## Flavobacterium johnsoniae gcvP, Glycine dehydrogenase (decarboxylating)

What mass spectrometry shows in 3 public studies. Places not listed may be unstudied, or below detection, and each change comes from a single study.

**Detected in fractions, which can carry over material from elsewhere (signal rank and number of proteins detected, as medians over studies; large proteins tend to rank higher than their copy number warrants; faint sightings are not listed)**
• cultured cells, soluble fraction	#23 of 2400 (1 study)
• cultured cells, culture medium	#71 of 1200 (1 study)
• cultured cells, outer membrane	#150 of 1800 (1 study)
• cultured cells, membranes	#370 of 1700 (2 studies, 340 to 400)